Bronchoalveolar lavage fluid proteins in female rats 3 days after inhaling NM-403 multi-walled carbon nanotubes at 1.5 mg/m3

Adult female Sprague Dawley rats inhaled an aerosol of NM-403, a short, thin, unmodified multi-walled carbon nanotube, at 1.5 mg/m3. Exposure ran 3 hours twice a day, 5 days a week, for 4 weeks. Bronchoalveolar lavage fluid was collected 3 days after the last exposure and compared with that of unexposed rats. Carbon nanotubes are biopersistent fibres, and in the lung they can trigger inflammation.

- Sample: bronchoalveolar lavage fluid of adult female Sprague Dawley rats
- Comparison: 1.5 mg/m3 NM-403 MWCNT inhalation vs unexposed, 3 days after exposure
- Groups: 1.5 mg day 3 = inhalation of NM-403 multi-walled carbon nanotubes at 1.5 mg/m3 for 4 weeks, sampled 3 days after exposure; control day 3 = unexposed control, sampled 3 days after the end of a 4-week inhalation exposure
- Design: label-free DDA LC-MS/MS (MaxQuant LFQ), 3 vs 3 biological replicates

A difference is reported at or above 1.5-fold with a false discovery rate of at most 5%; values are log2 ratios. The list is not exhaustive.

Of 375 proteins compared, 5 were higher and 1 lower in “1.5 mg day 3” than in “control day 3”.

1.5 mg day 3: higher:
gene	protein	log2 ratio	same direction in	q
Flna		+2.9	3/3	0.05
Enpp2	Autotaxin	+2.6	2/2	0.05
Map1	T-kininogen 1	+2.0	3/3	0.05
Chia	Acidic mammalian chitinase	+2.0	3/3	0.05
Xdh	Xanthine dehydrogenase/oxidase	+1.6	3/3	0.05

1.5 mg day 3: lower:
gene name	protein name	log2 ratio	same direction in	q
Cst3	Cystatin-C	-2.1	3/3	0.05

Autotaxin rose; this enzyme makes lysophosphatidic acid and has been linked to lung fibrosis. Acidic mammalian chitinase, which is associated with macrophage and type 2 inflammatory responses in the airways, also rose, along with filamin A and xanthine dehydrogenase/oxidase. Cystatin C was lower.